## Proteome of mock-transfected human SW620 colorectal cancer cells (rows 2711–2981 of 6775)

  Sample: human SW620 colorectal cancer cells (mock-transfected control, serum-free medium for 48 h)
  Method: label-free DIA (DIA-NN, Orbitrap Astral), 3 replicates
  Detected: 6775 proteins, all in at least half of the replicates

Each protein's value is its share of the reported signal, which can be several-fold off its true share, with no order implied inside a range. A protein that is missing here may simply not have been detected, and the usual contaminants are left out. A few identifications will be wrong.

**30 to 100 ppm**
{"Gene": "ABHD12", "Protein": "Lysophosphatidylserine lipase ABHD12"}
{"Gene": "ACAD8", "Protein": "Isobutyryl-CoA dehydrogenase, mitochondrial"}
{"Gene": "ACSF3", "Protein": "Malonate--CoA ligase ACSF3, mitochondrial"}
{"Gene": "ADA", "Protein": "Adenosine deaminase"}
{"Gene": "ADGRE5", "Protein": "Adhesion G protein-coupled receptor E5"}
{"Gene": "AFDN", "Protein": "Afadin"}
{"Gene": "AGAP3", "Protein": "Arf-GAP with GTPase, ANK repeat and PH domain-containing protein 3"}
{"Gene": "AGPAT5", "Protein": "1-acyl-sn-glycerol-3-phosphate acyltransferase epsilon"}
{"Gene": "AGR3", "Protein": "Anterior gradient protein 3"}
{"Gene": "AIDA", "Protein": "Axin interactor, dorsalization-associated protein"}
{"Gene": "AKAP1", "Protein": "A-kinase anchor protein 1, mitochondrial"}
{"Gene": "AKAP12", "Protein": "A-kinase anchor protein 12"}
{"Gene": "ALCAM", "Protein": "CD166 antigen"}
{"Gene": "ANKFY1", "Protein": "Rabankyrin-5"}
{"Gene": "ANKRD17", "Protein": "Ankyrin repeat domain-containing protein 17"}
{"Gene": "APOOL", "Protein": "MICOS complex subunit MIC27"}
{"Gene": "ARHGAP26", "Protein": "Rho GTPase-activating protein 26"}
{"Gene": "ARHGEF12", "Protein": "Rho guanine nucleotide exchange factor 12"}
{"Gene": "ARID1B", "Protein": "AT-rich interactive domain-containing protein 1B"}
{"Gene": "ASF1A", "Protein": "Histone chaperone ASF1A"}
{"Gene": "ATAD1", "Protein": "Outer mitochondrial transmembrane helix translocase"}
{"Gene": "ATG101", "Protein": "Autophagy-related protein 101"}
{"Gene": "ATG3", "Protein": "Ubiquitin-like-conjugating enzyme ATG3"}
{"Gene": "ATG4B", "Protein": "Cysteine protease ATG4B"}
{"Gene": "ATP6AP2", "Protein": "Renin receptor"}
{"Gene": "ATP6V0A2", "Protein": "V-type proton ATPase 116 kDa subunit a 2"}
{"Gene": "ATPAF1", "Protein": "ATP synthase mitochondrial F1 complex assembly factor 1"}
{"Gene": "AUH", "Protein": "Methylglutaconyl-CoA hydratase, mitochondrial"}
{"Gene": "AUP1", "Protein": "Lipid droplet-regulating VLDL assembly factor AUP1"}
{"Gene": "BABAM2", "Protein": "BRISC and BRCA1-A complex member 2"}
{"Gene": "BAIAP2L1", "Protein": "BAR/IMD domain-containing adapter protein 2-like 1"}
{"Gene": "BCORL1", "Protein": "BCL-6 corepressor-like protein 1"}
{"Gene": "BPNT2", "Protein": "Golgi-resident adenosine 3',5'-bisphosphate 3'-phosphatase"}
{"Gene": "BRI3BP", "Protein": "BRI3-binding protein"}
{"Gene": "C8orf33", "Protein": "UPF0488 protein C8orf33"}
{"Gene": "CBL", "Protein": "E3 ubiquitin-protein ligase CBL"}
{"Gene": "CCDC180", "Protein": "Coiled-coil domain-containing protein 180"}
{"Gene": "CCDC43", "Protein": "Coiled-coil domain-containing protein 43"}
{"Gene": "CD58", "Protein": "Lymphocyte function-associated antigen 3"}
{"Gene": "CDC16", "Protein": "Cell division cycle protein 16 homolog"}
{"Gene": "CDC23", "Protein": "Cell division cycle protein 23 homolog"}
{"Gene": "CEP97", "Protein": "Centrosomal protein of 97 kDa"}
{"Gene": "CHCHD6", "Protein": "MICOS complex subunit MIC25"}
{"Gene": "CHD8", "Protein": "Chromodomain-helicase-DNA-binding protein 8"}
{"Gene": "CHMP2B", "Protein": "Charged multivesicular body protein 2b"}
{"Gene": "CHMP7", "Protein": "Charged multivesicular body protein 7"}
{"Gene": "CLP1", "Protein": "Polyribonucleotide 5'-hydroxyl-kinase Clp1"}
{"Gene": "CMTM4", "Protein": "CKLF-like MARVEL transmembrane domain-containing protein 4"}
{"Gene": "CNBP", "Protein": "CCHC-type zinc finger nucleic acid binding protein"}
{"Gene": "COG8", "Protein": "Conserved oligomeric Golgi complex subunit 8"}
{"Gene": "CRAT", "Protein": "Carnitine O-acetyltransferase"}
{"Gene": "CRTAP", "Protein": "Cartilage-associated protein"}
{"Gene": "CWF19L1", "Protein": "CWF19-like protein 1"}
{"Gene": "CYB5B", "Protein": "Cytochrome b5 type B"}
{"Gene": "CYB5R1", "Protein": "NADH-cytochrome b5 reductase 1"}
{"Gene": "CYP2S1", "Protein": "Cytochrome P450 2S1"}
{"Gene": "DARS2", "Protein": "Aspartate--tRNA ligase, mitochondrial"}
{"Gene": "DCAKD", "Protein": "Dephospho-CoA kinase domain-containing protein"}
{"Gene": "DCP1A", "Protein": "mRNA-decapping enzyme 1A"}
{"Gene": "DDA1", "Protein": "DET1- and DDB1-associated protein 1"}
{"Gene": "DDX10", "Protein": "Probable ATP-dependent RNA helicase DDX10"}
{"Gene": "DDX28", "Protein": "Probable ATP-dependent RNA helicase DDX28"}
{"Gene": "DDX51", "Protein": "ATP-dependent RNA helicase DDX51"}
{"Gene": "DHODH", "Protein": "Dihydroorotate dehydrogenase (quinone), mitochondrial"}
{"Gene": "DHPS", "Protein": "Deoxyhypusine synthase"}
{"Gene": "DHRS1", "Protein": "Dehydrogenase/reductase SDR family member 1"}
{"Gene": "DIAPH2", "Protein": "Protein diaphanous homolog 2"}
{"Gene": "DIP2B", "Protein": "Disco-interacting protein 2 homolog B"}
{"Gene": "DNAJC10", "Protein": "DnaJ homolog subfamily C member 10"}
{"Gene": "DNASE2", "Protein": "Deoxyribonuclease-2-alpha"}
{"Gene": "DPP9", "Protein": "Dipeptidyl peptidase 9"}
{"Gene": "DSTYK", "Protein": "Dual serine/threonine and tyrosine protein kinase"}
{"Gene": "DVL2", "Protein": "Segment polarity protein dishevelled homolog DVL-2"}
{"Gene": "EARS2", "Protein": "Nondiscriminating glutamyl-tRNA synthetase EARS2, mitochondrial"}
{"Gene": "EEPD1", "Protein": "Endonuclease/exonuclease/phosphatase family domain-containing protein 1"}
{"Gene": "EIPR1", "Protein": "EARP and GARP complex-interacting protein 1"}
{"Gene": "EMC10", "Protein": "ER membrane protein complex subunit 10"}
{"Gene": "EMC8", "Protein": "ER membrane protein complex subunit 8"}
{"Gene": "EML3", "Protein": "Echinoderm microtubule-associated protein-like 3"}
{"Gene": "ERCC5", "Protein": "DNA excision repair protein ERCC-5"}
{"Gene": "ERI1", "Protein": "3'-5' exoribonuclease 1"}
{"Gene": "EVPL", "Protein": "Envoplakin"}
{"Gene": "FAM32A", "Protein": "Protein FAM32A"}
{"Gene": "FAR1", "Protein": "Fatty acyl-CoA reductase 1"}
{"Gene": "FASTKD2", "Protein": "FAST kinase domain-containing protein 2, mitochondrial"}
{"Gene": "FASTKD5", "Protein": "FAST kinase domain-containing protein 5, mitochondrial"}
{"Gene": "FBXL18", "Protein": "F-box/LRR-repeat protein 18"}
{"Gene": "FBXO22", "Protein": "F-box only protein 22"}
{"Gene": "FLYWCH2", "Protein": "FLYWCH family member 2"}
{"Gene": "FRY", "Protein": "Protein furry homolog"}
{"Gene": "FUT8", "Protein": "Alpha-(1,6)-fucosyltransferase"}
{"Gene": "GATAD2A", "Protein": "Transcriptional repressor p66-alpha"}
{"Gene": "GCA", "Protein": "Grancalcin"}
{"Gene": "GDAP1", "Protein": "Ganglioside-induced differentiation-associated protein 1"}
{"Gene": "GMNN", "Protein": "Geminin"}
{"Gene": "GMPPA", "Protein": "Mannose-1-phosphate guanylyltransferase regulatory subunit alpha"}
{"Gene": "GNB1L", "Protein": "Guanine nucleotide-binding protein subunit beta-like protein 1"}
{"Gene": "GNS", "Protein": "N-acetylglucosamine-6-sulfatase"}
{"Gene": "GOLGB1", "Protein": "Golgin subfamily B member 1"}
{"Gene": "GOSR1", "Protein": "Golgi SNAP receptor complex member 1"}
{"Gene": "GSDMD", "Protein": "Gasdermin-D"}
{"Gene": "GSK3A", "Protein": "Glycogen synthase kinase-3 alpha"}
{"Gene": "GTF2H1", "Protein": "General transcription factor IIH subunit 1"}
{"Gene": "GTF3C3", "Protein": "General transcription factor 3C polypeptide 3"}
{"Gene": "GTPBP10", "Protein": "GTP-binding protein 10"}
{"Gene": "GTPBP6", "Protein": "Putative GTP-binding protein 6"}
{"Gene": "GTPBP8", "Protein": "GTP-binding protein 8"}
{"Gene": "HARS2", "Protein": "Histidine--tRNA ligase, mitochondrial"}
{"Gene": "HAT1", "Protein": "Histone acetyltransferase type B catalytic subunit"}
{"Gene": "HDGFL2", "Protein": "Hepatoma-derived growth factor-related protein 2"}
{"Gene": "HEBP1", "Protein": "Heme-binding protein 1"}
{"Gene": "HECTD1", "Protein": "E3 ubiquitin-protein ligase HECTD1"}
{"Gene": "HERC4", "Protein": "Probable E3 ubiquitin-protein ligase HERC4"}
{"Gene": "HMGA1", "Protein": "High mobility group protein HMG-I/HMG-Y"}
{"Gene": "HRAS", "Protein": "GTPase HRas"}
{"Gene": "HSD17B8", "Protein": "(3R)-3-hydroxyacyl-CoA dehydrogenase"}
{"Gene": "HSF1", "Protein": "Heat shock factor protein 1"}
{"Gene": "ILKAP", "Protein": "Integrin-linked kinase-associated serine/threonine phosphatase 2C"}
{"Gene": "IMP3", "Protein": "U3 small nucleolar ribonucleoprotein protein IMP3"}
{"Gene": "IRGQ", "Protein": "Immunity-related GTPase family Q protein"}
{"Gene": "ITCH", "Protein": "E3 ubiquitin-protein ligase Itchy homolog"}
{"Gene": "ITPR3", "Protein": "Inositol 1,4,5-trisphosphate-gated calcium channel ITPR3"}
{"Gene": "JTB", "Protein": "Protein JTB"}
{"Gene": "KIF4A", "Protein": "Chromosome-associated kinesin KIF4A"}
{"Gene": "KIF5A", "Protein": "Kinesin heavy chain isoform 5A"}
{"Gene": "L1RE1", "Protein": "LINE-1 retrotransposable element ORF1 protein"}
{"Gene": "LLGL2", "Protein": "LLGL scribble cell polarity complex component 2"}
{"Gene": "LMAN2L", "Protein": "VIP36-like protein"}
{"Gene": "LPCAT1", "Protein": "Lysophosphatidylcholine acyltransferase 1"}
{"Gene": "LRRC57", "Protein": "Leucine-rich repeat-containing protein 57"}
{"Gene": "MACROH2A1", "Protein": "Core histone macro-H2A.1"}
{"Gene": "MAP2K1", "Protein": "Dual specificity mitogen-activated protein kinase kinase 1"}
{"Gene": "MAPKAPK3", "Protein": "MAP kinase-activated protein kinase 3"}
{"Gene": "MARS2", "Protein": "Methionine--tRNA ligase, mitochondrial"}
{"Gene": "MED14", "Protein": "Mediator of RNA polymerase II transcription subunit 14"}
{"Gene": "MFF", "Protein": "Mitochondrial fission factor"}
{"Gene": "MID1", "Protein": "E3 ubiquitin-protein ligase Midline-1"}
{"Gene": "MMS19", "Protein": "MMS19 nucleotide excision repair protein homolog"}
{"Gene": "MOB2", "Protein": "MOB kinase activator 2"}
{"Gene": "MPHOSPH6", "Protein": "M-phase phosphoprotein 6"}
{"Gene": "MPRIP", "Protein": "Myosin phosphatase Rho-interacting protein"}
{"Gene": "MRPL28", "Protein": "Large ribosomal subunit protein bL28m"}
{"Gene": "MRPS12", "Protein": "Small ribosomal subunit protein uS12m"}
{"Gene": "MRPS30", "Protein": "Large ribosomal subunit protein mL65"}
{"Gene": "MTCL1", "Protein": "Microtubule cross-linking factor 1"}
{"Gene": "MTR", "Protein": "Methionine synthase"}
{"Gene": "NAA35", "Protein": "N-alpha-acetyltransferase 35, NatC auxiliary subunit"}
{"Gene": "NAPG", "Protein": "Gamma-soluble NSF attachment protein"}
{"Gene": "NDUFAF7", "Protein": "Protein arginine methyltransferase NDUFAF7, mitochondrial"}
{"Gene": "NDUFB11", "Protein": "NADH dehydrogenase [ubiquinone] 1 beta subcomplex subunit 11, mitochondrial"}
{"Gene": "NDUFB6", "Protein": "NADH dehydrogenase [ubiquinone] 1 beta subcomplex subunit 6"}
{"Gene": "NDUFB8", "Protein": "NADH dehydrogenase [ubiquinone] 1 beta subcomplex subunit 8, mitochondrial"}
{"Gene": "NDUFS6", "Protein": "NADH dehydrogenase [ubiquinone] iron-sulfur protein 6, mitochondrial"}
{"Gene": "NECAP2", "Protein": "Adaptin ear-binding coat-associated protein 2"}
{"Gene": "NELFA", "Protein": "Negative elongation factor A"}
{"Gene": "NFAT5", "Protein": "Nuclear factor of activated T-cells 5"}
{"Gene": "NIPSNAP1", "Protein": "Protein NipSnap homolog 1"}
{"Gene": "NOL7", "Protein": "U3 small nucleolar RNA-associated protein NOL7"}
{"Gene": "NOL8", "Protein": "Nucleolar protein 8"}
{"Gene": "NPC1", "Protein": "NPC intracellular cholesterol transporter 1"}
{"Gene": "NSA2", "Protein": "Ribosome biogenesis protein NSA2 homolog"}
{"Gene": "NUMB", "Protein": "Protein numb homolog"}
{"Gene": "NUP188", "Protein": "Nucleoporin NUP188"}
{"Gene": "ORC2", "Protein": "Origin recognition complex subunit 2"}
{"Gene": "OTUD6B", "Protein": "Deubiquitinase OTUD6B"}
{"Gene": "OTULIN", "Protein": "Ubiquitin thioesterase otulin"}
{"Gene": "PARN", "Protein": "Poly(A)-specific ribonuclease PARN"}
{"Gene": "PARS2", "Protein": "Probable proline--tRNA ligase, mitochondrial"}
{"Gene": "PC", "Protein": "Pyruvate carboxylase, mitochondrial"}
{"Gene": "PEF1", "Protein": "Peflin"}
{"Gene": "PHLDA1", "Protein": "Pleckstrin homology-like domain family A member 1"}
{"Gene": "PIGU", "Protein": "GPI-anchor transamidase component PIGU"}
{"Gene": "PIK3C2A", "Protein": "Phosphatidylinositol 4-phosphate 3-kinase C2 domain-containing subunit alpha"}
{"Gene": "PINX1", "Protein": "PIN2/TERF1-interacting telomerase inhibitor 1"}
{"Gene": "PLCH1", "Protein": "1-phosphatidylinositol 4,5-bisphosphate phosphodiesterase eta-1"}
{"Gene": "PLEKHA1", "Protein": "Pleckstrin homology domain-containing family A member 1"}
{"Gene": "PLEKHF2", "Protein": "Pleckstrin homology domain-containing family F member 2"}
{"Gene": "PLGRKT", "Protein": "Plasminogen receptor (KT)"}
{"Gene": "PMVK", "Protein": "Phosphomevalonate kinase"}
{"Gene": "PNKP", "Protein": "Bifunctional polynucleotide phosphatase/kinase"}
{"Gene": "PNPLA8", "Protein": "Calcium-independent phospholipase A2-gamma"}
{"Gene": "POF1B", "Protein": "Protein POF1B"}
{"Gene": "POLR1A", "Protein": "DNA-directed RNA polymerase I subunit RPA1"}
{"Gene": "POLR1G", "Protein": "DNA-directed RNA polymerase I subunit RPA34"}
{"Gene": "POLRMT", "Protein": "DNA-directed RNA polymerase, mitochondrial"}
{"Gene": "PPIL2", "Protein": "RING-type E3 ubiquitin-protein ligase PPIL2"}
{"Gene": "PPM1B", "Protein": "Protein phosphatase 1B"}
{"Gene": "PPWD1", "Protein": "Peptidylprolyl isomerase domain and WD repeat-containing protein 1"}
{"Gene": "PRDM2", "Protein": "PR domain zinc finger protein 2"}
{"Gene": "PSMB1", "Protein": "Proteasome subunit beta type-1"}
{"Gene": "PTER", "Protein": "N-acetyltaurine hydrolase"}
{"Gene": "PTPN23", "Protein": "Tyrosine-protein phosphatase non-receptor type 23"}
{"Gene": "PTPN6", "Protein": "Tyrosine-protein phosphatase non-receptor type 6"}
{"Gene": "QRICH1", "Protein": "Transcriptional regulator QRICH1"}
{"Gene": "RAB3GAP2", "Protein": "Rab3 GTPase-activating protein non-catalytic subunit"}
{"Gene": "RABEP1", "Protein": "Rab GTPase-binding effector protein 1"}
{"Gene": "RABGAP1", "Protein": "Rab GTPase-activating protein 1"}
{"Gene": "RABGGTA", "Protein": "Geranylgeranyl transferase type-2 subunit alpha"}
{"Gene": "RACGAP1", "Protein": "Rac GTPase-activating protein 1"}
{"Gene": "RALGAPB", "Protein": "Ral GTPase-activating protein subunit beta"}
{"Gene": "RAP1GDS1", "Protein": "Rap1 GTPase-GDP dissociation stimulator 1"}
{"Gene": "RBBP5", "Protein": "Retinoblastoma-binding protein 5"}
{"Gene": "RBBP9", "Protein": "Serine hydrolase RBBP9"}
{"Gene": "RBM42", "Protein": "RNA-binding protein 42"}
{"Gene": "RDH13", "Protein": "Retinol dehydrogenase 13"}
{"Gene": "RHOT2", "Protein": "Mitochondrial Rho GTPase 2"}
{"Gene": "RIF1", "Protein": "Telomere-associated protein RIF1"}
{"Gene": "RIPOR1", "Protein": "Rho family-interacting cell polarization regulator 1"}
{"Gene": "ROCK1", "Protein": "Rho-associated protein kinase 1"}
{"Gene": "RPF2", "Protein": "Ribosome production factor 2 homolog"}
{"Gene": "RPL37", "Protein": "Large ribosomal subunit protein eL37"}
{"Gene": "RPRD1A", "Protein": "Regulation of nuclear pre-mRNA domain-containing protein 1A"}
{"Gene": "RPS19BP1", "Protein": "Active regulator of SIRT1"}
{"Gene": "RRAGA", "Protein": "Ras-related GTP-binding protein A"}
{"Gene": "RSRC2", "Protein": "Arginine/serine-rich coiled-coil protein 2"}
{"Gene": "SARG", "Protein": "Specifically androgen-regulated gene protein"}
{"Gene": "SCAMP2", "Protein": "Secretory carrier-associated membrane protein 2"}
{"Gene": "SCRN2", "Protein": "Secernin-2"}
{"Gene": "SEC23A", "Protein": "Protein transport protein Sec23A"}
{"Gene": "SLC25A20", "Protein": "Mitochondrial carnitine/acylcarnitine carrier protein"}
{"Gene": "SLC29A1", "Protein": "Equilibrative nucleoside transporter 1"}
{"Gene": "SLC30A9", "Protein": "Proton-coupled zinc antiporter SLC30A9, mitochondrial"}
{"Gene": "SMAP2", "Protein": "Stromal membrane-associated protein 2"}
{"Gene": "SMARCC1", "Protein": "SWI/SNF complex subunit SMARCC1"}
{"Gene": "SNAPIN", "Protein": "SNARE-associated protein Snapin"}
{"Gene": "SNF8", "Protein": "Vacuolar-sorting protein SNF8"}
{"Gene": "SPIN1", "Protein": "Spindlin-1"}
{"Gene": "SRSF10", "Protein": "Serine/arginine-rich splicing factor 10"}
{"Gene": "SRSF4", "Protein": "Serine/arginine-rich splicing factor 4"}
{"Gene": "STIM1", "Protein": "Stromal interaction molecule 1"}
{"Gene": "TACC1", "Protein": "Transforming acidic coiled-coil-containing protein 1"}
{"Gene": "TACC2", "Protein": "Transforming acidic coiled-coil-containing protein 2"}
{"Gene": "TANC1", "Protein": "Protein TANC1"}
{"Gene": "TBC1D24", "Protein": "TBC1 domain family member 24"}
{"Gene": "TBC1D4", "Protein": "TBC1 domain family member 4"}
{"Gene": "TBCC", "Protein": "Tubulin-specific chaperone C"}
{"Gene": "TBCD", "Protein": "Tubulin-specific chaperone D"}
{"Gene": "TCAF1", "Protein": "TRPM8 channel-associated factor 1"}
{"Gene": "TGFB1I1", "Protein": "Transforming growth factor beta-1-induced transcript 1 protein"}
{"Gene": "THOC6", "Protein": "THO complex subunit 6"}
{"Gene": "TIMM23", "Protein": "Mitochondrial import inner membrane translocase subunit Tim23"}
{"Gene": "TMEM160", "Protein": "Transmembrane protein 160"}
{"Gene": "TMEM245", "Protein": "Transmembrane protein 245"}
{"Gene": "TRAM1", "Protein": "Translocating chain-associated membrane protein 1"}
{"Gene": "TRIM24", "Protein": "Transcription intermediary factor 1-alpha"}
{"Gene": "TRIM29", "Protein": "Tripartite motif-containing protein 29"}
{"Gene": "TRMT2A", "Protein": "tRNA (uracil-5-)-methyltransferase homolog A"}
{"Gene": "TTC19", "Protein": "Tetratricopeptide repeat protein 19, mitochondrial"}
{"Gene": "TTC4", "Protein": "Tetratricopeptide repeat protein 4"}
{"Gene": "UBE2Q1", "Protein": "Ubiquitin-conjugating enzyme E2 Q1"}
{"Gene": "UBR5", "Protein": "E3 ubiquitin-protein ligase UBR5"}
{"Gene": "UBXN8", "Protein": "UBX domain-containing protein 8"}
{"Gene": "UPF3B", "Protein": "Regulator of nonsense transcripts 3B"}
{"Gene": "URI1", "Protein": "Unconventional prefoldin RPB5 interactor 1"}
{"Gene": "USP36", "Protein": "Ubiquitin carboxyl-terminal hydrolase 36"}
{"Gene": "VMA12", "Protein": "Vacuolar ATPase assembly protein VMA12"}
{"Gene": "VPS16", "Protein": "Vacuolar protein sorting-associated protein 16 homolog"}
{"Gene": "VPS33A", "Protein": "Vacuolar protein sorting-associated protein 33A"}
{"Gene": "WASHC4", "Protein": "WASH complex subunit 4"}
{"Gene": "WDR36", "Protein": "WD repeat-containing protein 36"}
{"Gene": "WDR4", "Protein": "tRNA (guanine-N(7)-)-methyltransferase non-catalytic subunit WDR4"}
{"Gene": "WDR55", "Protein": "WD repeat-containing protein 55"}
{"Gene": "WIPI2", "Protein": "WD repeat domain phosphoinositide-interacting protein 2"}
{"Gene": "XAB2", "Protein": "Pre-mRNA-splicing factor SYF1"}
{"Gene": "XIAP", "Protein": "E3 ubiquitin-protein ligase XIAP"}
{"Gene": "YLPM1", "Protein": "YLP motif-containing protein 1"}
{"Gene": "ZC3H4", "Protein": "Zinc finger CCCH domain-containing protein 4"}
{"Gene": "ZFP91", "Protein": "E3 ubiquitin-protein ligase ZFP91"}
{"Gene": "ZNF316", "Protein": "Zinc finger protein 316"}
{"Gene": "ZNF598", "Protein": "E3 ubiquitin-protein ligase ZNF598"}
{"Gene": "ZWINT", "Protein": "Outer kinetochore KNL1 complex subunit ZWINT"}